## Thioredoxin H5 (TRX5), Arabidopsis thaliana

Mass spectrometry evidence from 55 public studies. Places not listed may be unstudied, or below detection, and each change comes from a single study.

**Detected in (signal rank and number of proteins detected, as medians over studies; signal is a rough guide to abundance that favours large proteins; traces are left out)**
root  rank 520 of 4800 (7 studies, 270 to 2300)
dry seed  rank 460 of 2800 (1 study)
leaf epidermis  rank 720 of 3700 (1 study)
leaf epidermis (Arabidopsis thaliana with Fusarium graminearum)  rank 880 of 3600 (1 study)
seed  rank 1100 of 4400 (2 studies, 450 to 1700)
cultured cells  rank 1200 of 5100 (2 studies, 920 to 1600)
seedling  rank 1200 of 4700 (13 studies, middle half 990 to 1600)
whole plant  rank 1300 of 4600 (5 studies, 980 to 1400)
leaf  rank 980 of 2800 (9 studies, middle half 690 to 1700)
seedling (Arabidopsis thaliana with Actinacidiphila bryophytorum)  rank 960 of 2400 (1 study)
seedling (Arabidopsis thaliana with Actinacidiphila cocklensis)  rank 980 of 2400 (1 study)
mature pollen  rank 1700 of 3700 (1 study)
shoot  rank 2300 of 5200 (4 studies, 530 to 3000)
rosette  rank 2700 of 4600 (2 studies, 2300 to 3000)

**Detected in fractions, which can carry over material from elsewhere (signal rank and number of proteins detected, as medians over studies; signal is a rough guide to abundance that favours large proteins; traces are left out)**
leaf apoplast, apoplastic fluid (Arabidopsis thaliana with Albugo candida)  rank 270 of 2000 (1 study)
leaf apoplast, apoplastic fluid  rank 300 of 1400 (2 studies, 220 to 380)
leaf, thylakoid membranes  rank 380 of 2000 (1 study)
leaf apoplast, apoplastic fluid (Arabidopsis thaliana with Albugo laibachii)  rank 450 of 2000 (1 study)
seed, monosomes  rank 1300 of 6300 (1 study)
root, plasma membrane  rank 1300 of 4800 (1 study)
seed, polysomes  rank 1800 of 6400 (1 study)

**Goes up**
rosette leaves of Arabidopsis thaliana Col-0 plants | combined high light and chilling stress (72 h) vs control conditions, in Col-0 | 1.8-fold (n=3)
leaves of mature rosette of Arabidopsis thaliana | ciaf1-1 mutant vs wild type Col-0 | 1.6-fold (n=2)
leaves of 28-day-old Arabidopsis thaliana plants | pNHP1 line vs wild type | 7.2-fold (n=3)
leaves of 28-day-old Arabidopsis thaliana plants | pNHP2 line vs wild type | 9-fold (n=3)
rosette leaves of 7-week-old Arabidopsis thaliana Col-0 plants grown in short days | gnat7 knockout vs wild type | 1.6-fold (n=4)
rosettes of Arabidopsis thaliana plants | rve4/6/8 mutant vs wild type, both at ZT12 | 2-fold (n=4)
seeds of Arabidopsis thaliana accession Cvi-0 vs seeds of Arabidopsis thaliana accession Col-0 | Cvi-0 vs Col-0, imbibed seeds, monosomal fraction | 2.3-fold (n=3)
seeds of Arabidopsis thaliana accession Cvi-0 vs seeds of Arabidopsis thaliana accession Col-0 | Cvi-0 vs Col-0, imbibed seeds, polysomal fraction | 2.8-fold (n=3)
12-day-old Arabidopsis thaliana seedlings | snap33-1 mutant vs wild type | 2.4-fold (n=3)
whole Arabidopsis thaliana plants | var1-1 mutant vs wild type, under cold stress at 12 °C | 11-fold (n=3)
Arabidopsis thaliana Col-0 plants | carbon starvation vs control with carbon | 2.1-fold (n=4)
Arabidopsis thaliana plants | carbon starvation vs control with carbon, in atg5 knockout | 2.9-fold (n=4)
Arabidopsis thaliana plants | carbon starvation vs control with carbon, in atg7 knockout | 2.4-fold (n=4)
Arabidopsis thaliana plants | nitrogen starvation vs control with nitrogen, in atg7 knockout | 1.7-fold (n=4)
Arabidopsis thaliana plants | carbon starvation vs control with carbon, in atg8 nine-gene mutant | 2.8-fold (n=4)

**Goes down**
Arabidopsis thaliana suspension cell cultures | phosphite vs phosphate-starved | 1.7-fold (n=4)
roots of Arabidopsis thaliana seedlings | G. diazotrophicus PAL5 volatiles (21 days) vs no volatiles | 1.5-fold (n=3)
apoplastic cell wall-associated proteins extracted with CaCl2 from rosettes of Arabidopsis thaliana accession Col-0 | cold acclimation vs non-acclimated | 2.1-fold (n=4)
8-day-old dark-grown seedlings of Arabidopsis thaliana | lon1-1 mutant vs wild type Col-0 | 1.8-fold (n=3)
shoots of Arabidopsis thaliana seedlings | 48 h phosphate resupply vs continued phosphate starvation | 2.3-fold (n=4)

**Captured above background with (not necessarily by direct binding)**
pull-downs from leaves of four-week-old Arabidopsis thaliana plants 24 h after inoculation with Pseudomonas syringae pv. maculicola ES4326 | K48-linked tetraubiquitin pull-down vs monoubiquitin | 2.2-fold (n=3)